# CBP1 – Corticosteroid-binding protein, Candida albicans

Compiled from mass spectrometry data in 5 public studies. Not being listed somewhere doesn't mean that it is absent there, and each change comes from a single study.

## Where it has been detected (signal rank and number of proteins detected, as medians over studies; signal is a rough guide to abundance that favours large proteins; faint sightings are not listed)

• cultured cells [#860 of 3600 (3 studies, 670 to 1700)]
• bone marrow-derived macrophages (Mus musculus with Candida albicans) [#1800 of 9300 (1 study)]

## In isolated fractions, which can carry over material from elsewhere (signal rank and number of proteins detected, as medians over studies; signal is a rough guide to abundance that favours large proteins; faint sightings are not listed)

• biofilm, extracellular vesicles [#110 of 400 (1 study)]

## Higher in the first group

• Lee medium vs YNB minimal medium [Candida albicans SC5314 cells]: 3.1-fold (n=4)
• Spider medium vs YNB minimal medium [Candida albicans SC5314 cells]: 2.4-fold (n=4)